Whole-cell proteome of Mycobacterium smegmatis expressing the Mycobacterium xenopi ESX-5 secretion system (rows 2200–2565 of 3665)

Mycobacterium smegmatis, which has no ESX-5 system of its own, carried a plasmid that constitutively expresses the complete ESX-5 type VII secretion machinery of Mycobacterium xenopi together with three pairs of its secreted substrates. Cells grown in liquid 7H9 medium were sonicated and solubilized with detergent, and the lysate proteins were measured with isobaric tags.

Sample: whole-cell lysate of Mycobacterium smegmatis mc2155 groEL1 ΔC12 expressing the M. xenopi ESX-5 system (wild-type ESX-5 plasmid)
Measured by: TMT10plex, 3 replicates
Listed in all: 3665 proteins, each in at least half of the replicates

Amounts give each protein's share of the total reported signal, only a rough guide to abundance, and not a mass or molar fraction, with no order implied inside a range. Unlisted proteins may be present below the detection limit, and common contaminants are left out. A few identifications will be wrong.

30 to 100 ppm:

| Gene name | Accession | Protein |
| --- | --- | --- |
| aac | P94968 | Aminoglycoside 2'-N-acetyltransferase |
| adk | A0QSH8 | Adenylate kinase |
| aftA | A0R611 | Galactan 5-O-arabinofuranosyltransferase |
| bioD | A0QX66 | ATP-dependent dethiobiotin synthetase BioD |
| bioF | A0QX65 | 8-amino-7-oxononanoate synthase |
| cmk | A0QYQ0 | Cytidylate kinase |
| ctaD | A0R0M4 | Cytochrome c oxidase subunit 1 |
| cysH | A0R0W2 | Adenosine 5'-phosphosulfate reductase |
| def | A0QQP8 | Peptide deformylase |
| echA19 | A0R4Q3 | Enoyl-CoA hydratase EchA19 |
| egtD | A0R5M8 | Histidine N-alpha-methyltransferase |
| fabD | A0R0B2 | Malonyl CoA-acyl carrier protein transacylase |
| fbpB | A0QU51 | Diacylglycerol acyltransferase/mycolyltransferase Ag85B |
| hutI | A0QRN6 | Imidazolonepropionase |
| hypC | A0QUN8 | Hydrogenase assembly chaperone HypC/HupF |
| hypF | A0QUN7 | Carbamoyltransferase |
| lepB | A0QV43 | Signal peptidase I |
| lon | A0QY97 | Lon protease |
| lys1 | A0R5U1 | Saccharopine dehydrogenase |
| menC | A0QRG0 | o-succinylbenzoate synthase |
| mshB | A0R2I7 | 1D-myo-inositol 2-acetamido-2-deoxy-alpha-D-glucopyranoside deacetylase |
| MSMEG_0002 | A0QND7 | 6-phosphogluconate dehydrogenase, decarboxylating |
| MSMEG_0024 | A0QNF6 | Peptidyl-prolyl cis-trans isomerase |
| MSMEG_0111 | A0QNN9 | Putative magnesium transport protein |
| MSMEG_0126 | A0QNQ4 | Mandelate racemase/muconate lactonizing enzyme |
| MSMEG_0139 | A0QNR7 | Mce-family protein mce1f |
| MSMEG_0150 | A0QNS8 | NAD(P) transhydrogenase subunit beta |
| MSMEG_0166 | A0QNU4 | GntR-family protein transcriptional regulator |
| MSMEG_0184 | A0QNW1 | Transferase |
| MSMEG_0198 | A0QNX6 | Acyl-CoA dehydrogenase, C-domain protein |
| MSMEG_0214 | A0QNZ1 | L-sorbosone dehydrogenase |
| MSMEG_0249 | A0QP26 | Integral membrane protein |
| MSMEG_0263 | A0QP40 | Amidohydrolase 3 |
| MSMEG_0284 | A0QP61 | Ribosyldihydronicotinamide dehydrogenase (Quinone) |
| MSMEG_0302 | A0QP80 | Peptidase, S9A/B/C families |
| MSMEG_0316 | A0QP91 | Putative NagC regulator |
| MSMEG_0335 | A0QPB0 | Enoyl-CoA hydratase/isomerase |
| MSMEG_0362 | A0QPD7 | Amidohydrolase 2 |
| MSMEG_0385 | A0QPG0 | Putative glycosyl transferase |
| MSMEG_0438 | A0QPL3 | Periplasmic binding protein |
| MSMEG_0449 | A0QPM4 | Transporter, major facilitator family protein, putative |
| MSMEG_0455 | A0QPN0 | Aldehyde dehydrogenase |
| MSMEG_0465 | A0QPN9 | Transcriptional regulator, TetR family protein |
| MSMEG_0471 | A0QPP5 | Transcriptional regulator LysR family protein |
| MSMEG_0503 | A0QPS7 | DeoR-family protein transcriptional regulator |
| MSMEG_0508 | A0QPT2 | Glycerol-phosphate porter |
| MSMEG_0538 | A0QPW1 | Regulatory protein, MarR |
| MSMEG_0558 | A0QPY1 | Uncharacterized protein |
| MSMEG_0595 | A0QQ18 | Glycolate oxidase |
| MSMEG_0624 | A0QQ47 | Subtilase family protein |
| MSMEG_0734 | A0QQF2 | Rieske [2Fe-2S] domain protein |
| MSMEG_0845 | A0QQR0 | Multisubunit Na+/H+ antiporter |
| MSMEG_0854 | A0QQR9 | Histidine kinase |
| MSMEG_0865 | A0QQT0 | Bacterial membrane flanked domain family protein |
| MSMEG_0887 | A0QQV2 | Chorismate synthase |
| MSMEG_0927 | A0QQZ2 | DUF2505 domain-containing protein |
| MSMEG_0942 | A0QR07 | DAGKc domain-containing protein |
| MSMEG_0966 | A0QR30 | Peptidase |
| MSMEG_0976 | A0QR40 | Uncharacterized protein |
| MSMEG_0982 | A0QR46 | Immunogenic protein |
| MSMEG_1048 | A0QRA7 | Probable enoyl-CoA hydratase |
| MSMEG_1062 | A0QRC0 | O-succinylbenzoic acid--CoA ligase |
| MSMEG_1068 | A0QRC6 | Regulatory protein |
| MSMEG_1076 | A0QRD4 | Acid stress chaperone HdeA |
| MSMEG_1120 | A0QRH6 | Nitrilase/cyanide hydratase and apolipoprotein N-acyltransferase |
| MSMEG_1204 | A0QRQ7 | 3-oxoacyl-[acyl-carrier-protein] synthase 2 |
| MSMEG_1269 | A0QRX1 | Ser/Thr protein phosphatase family protein |
| MSMEG_1272 | A0QRX4 | Putative ribosylglycohydrolase |
| MSMEG_1286 | A0QRY8 | Sulfatase family protein |
| MSMEG_1317 | A0QS19 | Transcriptional regulator |
| MSMEG_1369 | A0QS67 | LacI-family protein transcriptional regulator |
| MSMEG_1383 | A0QS81 | Endonuclease IV |
| MSMEG_1390 | A0QS88 | Enoyl-CoA hydratase |
| MSMEG_1391 | A0QS89 | Transcriptional regulator, LysR family protein |
| MSMEG_1434 | A0QSC8 | SnoaL-like domain-containing protein |
| MSMEG_1456 | A0QSF0 | PucR family transcriptional regulator |
| MSMEG_1480 | A0QSH4 | Putative S-adenosyl-L-methionine-dependent methyltransferase MSMEG_1480/MSMEI_1444 |
| MSMEG_1493 | A0QSI7 | Sensor histidine kinase |
| MSMEG_1502 | A0QSJ6 | ABC transporter, ATP-binding protein |
| MSMEG_1514 | A0QSK8 | Luciferase-like domain-containing protein |
| MSMEG_1565 | A0QSQ6 | Transcriptional regulator, TetR family protein |
| MSMEG_1592 | A0QST3 | Uncharacterized protein |
| MSMEG_1634 | A0QSX3 | Probable forkhead-associated protein |
| MSMEG_1638 | A0QSX7 | Roadblock/LC7 domain protein |
| MSMEG_1648 | A0QSY7 | Putative transcriptional regulator |
| MSMEG_1668 | A0QT06 | Pyridoxamine 5'-phosphate oxidase family protein |
| MSMEG_1675 | A0QT13 | Pyrimidine-nucleoside phosphorylase |
| MSMEG_1701 | A0QT39 | Purine nucleoside phosphorylase |
| MSMEG_1725 | A0QT61 | Putative transposase |
| MSMEG_1745 | A0QT79 | Transcriptional regulator |
| MSMEG_1763 | A0QT97 | Leucine-responsive regulatory protein |
| MSMEG_1773 | A0QTA7 | Iron-containing redox enzyme family protein |
| MSMEG_1823 | A0QTF6 | TIGR03089 family protein |
| MSMEG_1832 | A0QTG4 | Exonuclease |
| MSMEG_1869 | A0QTJ7 | Uncharacterized protein |
| MSMEG_1870 | A0QTJ8 | ADP-ribosyltransferse |
| MSMEG_1901 | A0QTM9 | DNA-binding HTH domain containing protein, putative |
| MSMEG_1905 | A0QTN3 | Acyl-CoA dehydrogenase protein |
| MSMEG_1910 | A0QTN8 | Muconate cycloisomerase |
| MSMEG_1942 | A0QTS1 | Integral membrane protein |
| MSMEG_1946 | A0QTS4 | NADH pyrophosphatase |
| MSMEG_1967 | A0QTU4 | TetR-family protein transcriptional regulator |
| MSMEG_1986 | A0QTW2 | Tartrate dehydrogenase |
| MSMEG_1998 | A0QTX4 | Hydrolase, alpha/beta fold family protein |
| MSMEG_2014 | A0QTZ0 | Molybdenum import ATP-binding protein ModC |
| MSMEG_2017 | A0QTZ3 | Transcriptional regulator, MerR family protein |
| MSMEG_2095 | A0QU66 | Serine esterase, cutinase family protein |
| MSMEG_2108 | A0QU78 | Metal-dependent hydrolase |
| MSMEG_2117 | A0QU87 | Beta-glucoside-specific EII permease |
| MSMEG_2142 | A0QUB1 | Gp36 protein |
| MSMEG_2144 | A0QUB3 | Uncharacterized protein |
| MSMEG_2153 | A0QUC0 | Transcriptional regulator, TetR family protein |
| MSMEG_2156 | A0QUC3 | NmrA-like domain-containing protein |
| MSMEG_2182 | A0QUE7 | Transcriptional regulator |
| MSMEG_2190 | A0QUF6 | Acyl-CoA dehydrogenase domain protein |
| MSMEG_2204 | A0QUH0 | Carveol dehydrogenase ((+)-trans-carveol dehydrogenase) |
| MSMEG_2207 | A0QUH3 | Beta-ketothiolase |
| MSMEG_2224 | A0QUI8 | Acetyl-CoA C-acyltransferase |
| MSMEG_2249 | A0QUL2 | Luciferase-like domain-containing protein |
| MSMEG_2269 | A0QUN3 | NHL repeat protein |
| MSMEG_2346 | A0QUV2 | Phytoene synthase |
| MSMEG_2350 | A0QUV5 | Probable S-adenosylmethionine-dependent methyltransferase MSMEG_2350/MSMEI_2290 |
| MSMEG_2363 | A0QUW8 | Amino acid-binding ACT |
| MSMEG_2411 | A0QV13 | Conserved integral membrane protein |
| MSMEG_2417 | A0QV19 | Metal-binding protein, possibly nucleic-acid binding protein |
| MSMEG_2458 | A0QV60 | SsuA/THI5-like domain-containing protein |
| MSMEG_2459 | A0QV61 | Transporter ATPase |
| MSMEG_2475 | A0QV76 | Putative oxidoreductase YdbC |
| MSMEG_2496 | A0QV97 | NAD-binding protein |
| MSMEG_2591 | A0QVJ0 | Uncharacterized protein |
| MSMEG_2592 | A0QVJ1 | Alpha/beta hydrolase |
| MSMEG_2623 | A0QVM2 | Tat (Twin-arginine translocation) pathway signal sequence domain protein |
| MSMEG_2658 | A0QVQ7 | Beta-lactamase |
| MSMEG_2665 | A0QVR4 | TPR repeat-containing protein |
| MSMEG_2786 | A0QW29 | Hydrolase, alpha/beta fold family protein |
| MSMEG_2794 | A0QW37 | Transcriptional regulator, GntR family protein |
| MSMEG_2879 | A0QWB1 | Acyl-CoA dehydrogenase |
| MSMEG_2883 | A0QWB5 | Feruloyl-CoA synthetase |
| MSMEG_2902 | A0QWD4 | Hydrolase, putative |
| MSMEG_2920 | A0QWF1 | Aldo/keto reductase |
| MSMEG_2954 | A0QWI5 | LacI-family protein transcriptional regulator |
| MSMEG_2971 | A0QWK2 | Regulatory protein |
| MSMEG_2979 | A0QWL0 | ABC transporter ATP-binding protein |
| MSMEG_2989 | A0QWL9 | LacI family protein transcriptional regulator |
| MSMEG_3002 | A0QWN1 | Carboxylic ester hydrolase |
| MSMEG_3013 | A0QWP3 | Putative transcriptional regulator family protein |
| MSMEG_3015 | A0QWP5 | Uncharacterized protein |
| MSMEG_3095 | A0QWX3 | D-ribose-binding periplasmic protein |
| MSMEG_3115 | A0QWZ3 | Regulatory protein, DeoR |
| MSMEG_3120 | A0QWZ7 | Probable alpha-(1->6)-mannopyranosyltransferase MSMEG_3120/MSMEI_3041 |
| MSMEG_3127 | A0QX04 | Conserved protein, DUF59 |
| MSMEG_3156 | A0QX33 | DoxX-like family protein |
| MSMEG_3197 | A0QX73 | Lipase |
| MSMEG_3244 | A0QXB8 | Uncharacterized protein |
| MSMEG_3246 | A0QXB9 | Response regulator |
| MSMEG_3264 | A0QXD7 | Transcriptional regulator |
| MSMEG_3268 | A0QXE1 | ABC transporter, permease protein |
| MSMEG_3277 | A0QXF1 | Polyamine ABC transporter integral membrane protein |
| MSMEG_3286 | A0QXF9 | Methyltransferase |
| MSMEG_3306 | A0QXH8 | Zinc-binding alcohol dehydrogenase |
| MSMEG_3310 | A0QXI1 | Integral membrane protein |
| MSMEG_3318 | A0QXI9 | Oxidoreductase |
| MSMEG_3336 | A0QXK5 | Hydrolase |
| MSMEG_3355 | A0QXM4 | NmrA-like domain-containing protein |
| MSMEG_3380 | A0QXP8 | Pyridoxamine 5'-phosphate oxidase-related, FMN-binding |
| MSMEG_3408 | A0QXS5 | Zinc finger CGNR domain-containing protein |
| MSMEG_3422 | A0QXT8 | D-isomer specific 2-hydroxyacid dehydrogenase, NAD-binding |
| MSMEG_3423 | A0QXT9 | Probable IclR family protein regulator |
| MSMEG_3425 | A0QXU1 | TetR-family protein transcriptional regulator |
| MSMEG_3469 | A0QXY5 | TetR family protein transcriptional regulator |
| MSMEG_3477 | A0QXZ3 | Possible inv protein |
| MSMEG_3490 | A0QY06 | Putative membrane acyltransferase |
| MSMEG_3505 | A0QY21 | 6-aminohexanoate-cyclic-dimer hydrolase |
| MSMEG_3514 | A0QY30 | Uncharacterized protein |
| MSMEG_3515 | A0QY31 | 3-alpha-(Or 20-beta)-hydroxysteroid dehydrogenase |
| MSMEG_3534 | A0QY49 | 4-hydroxybenzoyl-CoA thioesterase |
| MSMEG_3538 | A0QY53 | Cyclopropane-fatty-acyl-phospholipid synthase 1 |
| MSMEG_3566 | A0QY81 | FadD16 protein |
| MSMEG_3576 | A0QY91 | Alpha-amylase 3 |
| MSMEG_3633 | A0QYE9 | Ferric cations import ATP-binding protein FbpC |
| MSMEG_3646 | A0QYG1 | Transcriptional regulator, MerR family protein |
| MSMEG_3710 | A0QYM2 | Cytochrome b561 family protein |
| MSMEG_3745 | A0QYQ6 | MutT/nudix family protein |
| MSMEG_3761 | A0QYR7 | Putative Clp protease subunit |
| MSMEG_3798 | A0QYV3 | Uncharacterized protein |
| MSMEG_3801 | A0QYV6 | CHAT domain-containing protein |
| MSMEG_3810 | A0QYW5 | Hydrolase |
| MSMEG_3828 | A0QYY2 | Glutamine synthetase |
| MSMEG_3829 | A0QYY3 | Esterase |
| MSMEG_3838 | A0QYZ0 | Integral membrane protein |
| MSMEG_3883 | A0QZ36 | 5'-3' exonuclease |
| MSMEG_3884 | A0QZ37 | DUF4333 domain-containing protein |
| MSMEG_3973 | A0QZC4 | N-methylhydantoinase |
| MSMEG_3987 | A0QZD5 | FAD dependent oxidoreductase |
| MSMEG_4002 | A0QZF0 | Oxidoreductase, zinc-binding dehydrogenase family protein |
| MSMEG_4006 | A0QZF4 | Transcriptional regulator, CdaR, putative |
| MSMEG_4014 | A0QZG2 | N-carbamoyl-L-amino acid amidohydrolase |
| MSMEG_4047 | A0QZJ5 | Dihydropteroate synthase |
| MSMEG_4076 | A0QZM1 | Butyryl-CoA dehydrogenase |
| MSMEG_4082 | A0QZM6 | Monoxygenase |
| MSMEG_4090 | A0QZN4 | Putative IclR family protein transcriptional regulator |
| MSMEG_4123 | A0QZR7 | 3-hydroxyisobutyrate dehydrogenase |
| MSMEG_4167 | A0QZV9 | Alcohol dehydrogenase B |
| MSMEG_4179 | A0QZX0 | Probable conserved integral membrane protein |
| MSMEG_4191 | A0QZY2 | Phosphatidylinositol kinase |
| MSMEG_4238 | A0R027 | N-acetyltransferase domain-containing protein |
| MSMEG_4239 | A0R028 | LppM protein |
| MSMEG_4247 | A0R036 | Polyprenol-phosphate-mannose-dependent alpha-(1-2)-phosphatidylinositol mannoside mannosyltransferase |
| MSMEG_4300 | A0R089 | Transcription regulator AmtR |
| MSMEG_4308 | A0R097 | 5'-nucleotidase |
| MSMEG_4311 | A0R099 | SURF1-like protein |
| MSMEG_4339 | A0R0C6 | Tetratricopeptide repeat family protein |
| MSMEG_4382 | A0R0G9 | Dehydrogenase/reductase SDR family protein member 10 |
| MSMEG_4392 | A0R0H9 | Organophopsphate acid anhydrase |
| MSMEG_4451 | A0R0N7 | Probable monooxygenase |
| MSMEG_4457 | A0R0P2 | Regulatory protein, AsnC/Lrp |
| MSMEG_4513 | A0R0U7 | Polyketide synthase |
| MSMEG_4545 | A0R0X8 | Bacterial extracellular solute-binding protein, family protein 5 |
| MSMEG_4559 | A0R0Z2 | ABC transporter, membrane spanning protein |
| MSMEG_4567 | A0R0Z9 | Transglutaminase-like domain-containing protein |
| MSMEG_4583 | A0R114 | ATPase associated with various cellular activities |
| MSMEG_4648 | A0R173 | DNA-binding protein |
| MSMEG_4697 | A0R1C0 | Uncharacterized protein |
| MSMEG_4708 | A0R1D0 | Putative methyltransferase |
| MSMEG_4729 | A0R1F0 | Fatty acyl-AMP ligase FadD28 and polyketide synthase |
| MSMEG_4734 | A0R1F5 | PE-PPE domain-containing protein |
| MSMEG_4736 | A0R1F7 | Polysaccharide pyruvyl transferase domain-containing protein |
| MSMEG_4740 | A0R1G1 | Glycosyltransferase family protein 28 |
| MSMEG_4775 | A0R1J4 | Enoyl-CoA hydratase/isomerase family protein |
| MSMEG_4852 | A0R1S0 | Enoyl-CoA hydratase, putative |
| MSMEG_4913 | A0R1Y0 | LpqM protein |
| MSMEG_4933 | A0R1Z8 | DUF2550 family protein |
| MSMEG_4975 | A0R238 | Flavin-nucleotide-binding protein |
| MSMEG_4976 | A0R239 | Isochorismatase hydrolase |
| MSMEG_4986 | A0R249 | Glycosyl transferase, family protein 39 |
| MSMEG_4995 | A0R258 | Oligopeptide transport system permease protein AppB |
| MSMEG_5000 | A0R264 | Transcriptional regulator, LysR family protein |
| MSMEG_5022 | A0R285 | Flavin-containing monooxygenase FMO |
| MSMEG_5031 | A0R294 | Uracil-DNA glycosylase superfamily protein |
| MSMEG_5120 | A0R2H9 | Transcriptional regulator |
| MSMEG_5143 | A0R2K1 | HTH-type transcriptional regulator DegA |
| MSMEG_5155 | A0R2L3 | Nitroreductase |
| MSMEG_5167 | A0R2M5 | Major facilitator superfamily protein MFS_1 |
| MSMEG_5173 | A0R2N1 | O-methyltransferase, putative |
| MSMEG_5189 | A0R2P7 | Oxidoreductase |
| MSMEG_5215 | A0R2S3 | Deazaflavin-dependent nitroreductase family protein |
| MSMEG_5235 | A0R2U3 | Short chain dehydrogenase family protein |
| MSMEG_5244 | A0R2V2 | Two component transcriptional regulatory protein devr |
| MSMEG_5258 | A0R2W6 | Steroid delta-isomerase |
| MSMEG_5316 | A0R325 | Glutamine ABC transporter, ATP-binding protein |
| MSMEG_5372 | A0R377 | Sensor protein KdpD |
| MSMEG_5385 | A0R388 | Metallo-beta-lactamase family protein |
| MSMEG_5443 | A0R3E4 | Dehydrogenase |
| MSMEG_5493 | A0R3J3 | Acetyl-/propionyl-coenzyme A carboxylase alpha chain |
| MSMEG_5494 | A0R3J4 | Acyl-CoA dehydrogenase fadE12 |
| MSMEG_5517 | A0R3L6 | Uncharacterized protein |
| MSMEG_5519 | A0R3L8 | Monooxygenase |
| MSMEG_5520 | A0R3L9 | Luciferase-like domain-containing protein |
| MSMEG_5560 | A0R3Q7 | Glyoxalase |
| MSMEG_5566 | A0R3R3 | Transcriptional regulator |
| MSMEG_5574 | A0R3S1 | Substrate binding protein |
| MSMEG_5577 | A0R3S4 | Fructokinase |
| MSMEG_5632 | A0R3X8 | Oxidoreductase, short chain dehydrogenase/reductase family protein |
| MSMEG_5637 | A0R3Y3 | Penicillin-binding protein 4 |
| MSMEG_5640 | A0R3Y6 | Amylo-alpha-1,6-glucosidase |
| MSMEG_5667 | A0R412 | Phytoene dehydrogenase |
| MSMEG_5677 | A0R422 | Mycothiol-dependent maleylpyruvate isomerase metal-binding domain-containing protein |
| MSMEG_5685 | A0R430 | DNA-binding protein |
| MSMEG_5736 | A0R481 | Cyclase/dehydrase |
| MSMEG_5786 | A0R4C6 | Thiredoxin |
| MSMEG_5796 | A0R4D6 | Glycine cleavage T-protein (Aminomethyl transferase) |
| MSMEG_5804 | A0R4E4 | Uncharacterized protein |
| MSMEG_5855 | A0R4J4 | Uncharacterized protein |
| MSMEG_5865 | A0R4K4 | Nuclear transport factor 2 family protein |
| MSMEG_5881 | A0R4L9 | Putative carbon monoxide dehydrogenase subunit G |
| MSMEG_5897 | A0R4N5 | Virulence factor mce family protein |
| MSMEG_5909 | A0R4P7 | Oxidoreductase |
| MSMEG_5927 | A0R4R4 | Uncharacterized protein |
| MSMEG_5969 | A0R4V7 | Spore protein YkvP/CgeB glycosyl transferase-like domain-containing protein |
| MSMEG_5970 | A0R4V8 | Probable glutamate-1-semialdehyde 2,1-aminomutase |
| MSMEG_5976 | A0R4W5 | Epimerase/dehydratase |
| MSMEG_6017 | A0R503 | Aminotransferase |
| MSMEG_6019 | A0R505 | ABC-type sugar transport system ATPase component |
| MSMEG_6020 | A0R506 | D-xylose-binding periplasmic protein |
| MSMEG_6026 | A0R512 | 3-hydroxybutyrate dehydrogenase |
| MSMEG_6029 | A0R515 | Serine aminopeptidase S33 domain-containing protein |
| MSMEG_6030 | A0R516 | Cytochrome p450 |
| MSMEG_6064 | A0R548 | Lipoprotein |
| MSMEG_6098 | A0R581 | Chalcone/stilbene synthase family protein |
| MSMEG_6100 | A0R583 | Secreted protein |
| MSMEG_6127 | A0R5B0 | Anti-sigma factor antagonist |
| MSMEG_6134 | A0R5B7 | NADP-dependent fatty aldehyde dehydrogenase |
| MSMEG_6190 | A0R5H2 | Metallo-beta-lactamase family protein |
| MSMEG_6194 | A0R5H7 | Beta-lactamase related protein |
| MSMEG_6214 | A0R5J5 | GatB/Yqey domain protein |
| MSMEG_6217 | A0R5J8 | Integral membrane protein |
| MSMEG_6222 | A0R5K3 | Integral membrane protein |
| MSMEG_6265 | A0R5P6 | Transcriptional regulator |
| MSMEG_6291 | A0R5S1 | D-amino-acid dehydrogenase |
| MSMEG_6297 | A0R5S7 | Aldehyde dehydrogenase |
| MSMEG_6337 | A0R5W6 | Phosphotransferase enzyme family protein |
| MSMEG_6356 | A0R5Y3 | Probable transcriptional regulator, AraC family protein, putative |
| MSMEG_6371 | A0R5Z6 | GntR-family protein regulator |
| MSMEG_6373 | A0R5Z8 | 3-keto-5-aminohexanoate cleavage enzyme |
| MSMEG_6396 | A0R621 | Antigen 85-C |
| MSMEG_6416 | A0R642 | Phosphoglycerate mutase family protein |
| MSMEG_6438 | A0R663 | Histone-like protein Hns |
| MSMEG_6445 | A0R670 | PHP domain protein |
| MSMEG_6454 | A0R679 | Luciferase-like domain-containing protein |
| MSMEG_6482 | A0R6A6 | Secreted protein |
| MSMEG_6492 | A0R6B7 | GAF domain protein, putative |
| MSMEG_6499 | A0R6C4 | DUF427 domain-containing protein |
| MSMEG_6500 | A0R6C5 | Transmembrane protein |
| MSMEG_6502 | A0R6C7 | EfeO-type cupredoxin-like domain-containing protein |
| MSMEG_6524 | A0R6E9 | ABC Polyamine/Opine/Phosphonate transporter, periplasmic ligand binding protein |
| MSMEG_6535 | A0R6G0 | Translation elongation factor EF-G |
| MSMEG_6539 | A0R6G5 | Uncharacterized protein |
| MSMEG_6583 | A0R6K6 | Antigen 85-C |
| MSMEG_6588 | A0R6L1 | Fumarylacetoacetate |
| MSMEG_6594 | A0R6L8 | Amino acid ABC transporter, permease protein, 3-TM region, His/Glu/Gln/Arg/opine |
| MSMEG_6617 | A0R6P0 | Nudix hydrolase |
| MSMEG_6626 | A0R6P7 | Short-chain dehydrogenase/reductase SDR |
| MSMEG_6636 | A0R6Q7 | Superoxide dismutase |
| MSMEG_6660 | A0R6S9 | Permease, cytosine/purines, uracil, thiamine, allantoin family protein |
| MSMEG_6662 | A0R6T2 | Short chain dehydrogenase |
| MSMEG_6688 | A0R6V9 | Regulatory protein |
| MSMEG_6705 | A0R6X4 | Regulatory protein |
| MSMEG_6723 | A0R6Z3 | Aminobenzoate synthetase |
| MSMEG_6724 | A0R6Z4 | ABC-type cobalt transport system |
| MSMEG_6737 | A0R707 | Putative membrane protein |
| MSMEG_6738 | A0R708 | Probable transcriptional regulator YdhC |
| MSMEG_6741 | A0R711 | Antar domain protein |
| MSMEG_6744 | A0R714 | Oxidoreductase FAD/NAD |
| MSMEG_6750 | A0R720 | EvbL |
| MSMEG_6776 | A0R746 | Transcriptional regulator, LysR family protein |
| MSMEG_6780 | A0R750 | Phenazine biosynthesis protein PhzF |
| MSMEG_6803 | A0R772 | Ribose transport system permease protein RbsC |
| MSMEG_6814 | A0R781 | Helix-turn-helix, Fis-type |
| MSMEG_6815 | A0R782 | Secreted protein |
| MSMEG_6842 | A0R7A8 | 2,2-dialkylglycine decarboxylase |
| MSMEG_6849 | A0R7B5 | LysR-family protein transcriptional regulator |
| MSMEG_6862 | A0R7C8 | Putative transcription regulator |
| MSMEG_6911 | A0R7H1 | ABC transporter, ATP-binding protein GluA |
| MSMEG_6921 | A0R7H8 | UPF0301 protein MSMEG_6921/MSMEI_6732 |
| nagA | A0QU89 | N-acetylglucosamine-6-phosphate deacetylase |
| oppC | A0R259 | ABC transporter, permease protein OppC |
| pcaH | A0QVK0 | Protocatechuate 3,4-dioxygenase, beta subunit |
| pdxT | A0QWH0 | Pyridoxal 5'-phosphate synthase subunit PdxT |
| pgl | A0QWX6 | 6-phosphogluconolactonase |
| ppa | A0R597 | Inorganic pyrophosphatase |
| pstS | A0R4C3 | Phosphate-binding protein PstS |
| rbsK | A0R116 | Ribokinase |
| rbsR | A0R768 | Ribose operon repressor |
| ribH | A0R6M2 | 6,7-dimethyl-8-ribityllumazine synthase |
| rimP | A0QVM3 | Ribosome maturation factor RimP |
| rnpA | A0R7J9 | Ribonuclease P protein component |
| rnz | A0QTB0 | Ribonuclease Z |
| rpe | A0QWU4 | Ribulose-phosphate 3-epimerase |
| ssuD | A0QZN0 | Nitrilotriacetate monooxygenase component A |
| thiL | A0QV00 | Thiamine-monophosphate kinase |
| thyA | A0QVR9 | Thymidylate synthase |
| upp | A0QT32 | Uracil phosphoribosyltransferase |
| ureG | A0QYD8 | Urease accessory protein UreG |
| wecA | A0R211 | Decaprenyl-phosphate N-acetylglucosaminephosphotransferase |
| wrbA | A0QUX9 | NAD(P)H:quinone oxidoreductase, type IV |
| xerD | A0QYQ5 | Tyrosine recombinase XerD |